# Trefoil factor 1 (Tff1), Mus musculus [Q08423]

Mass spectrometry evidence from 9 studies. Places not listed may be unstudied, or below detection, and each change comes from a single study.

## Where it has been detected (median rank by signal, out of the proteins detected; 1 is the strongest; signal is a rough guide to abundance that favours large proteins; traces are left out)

- stomach	no. 40 of 8000 (2 studies, 20 to 60)
- urine	no. 81 of 580 (5 studies, 29 to 170)
- intestine	no. 2900 of 8000 (1 study)
- small intestine	no. 4600 of 6900 (1 study)

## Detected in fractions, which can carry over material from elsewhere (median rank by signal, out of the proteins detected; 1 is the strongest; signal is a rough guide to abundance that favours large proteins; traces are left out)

- 8661 pancreatic cancer cells, culture medium	no. 33 of 2600 (1 study)

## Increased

- kidney of C57BL/6J mice | 4 weeks vs 1 week of age | 1.8× (n=10)

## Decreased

- urine of mice | 8 weeks of hormone pellet vs before treatment | 3× (n=8)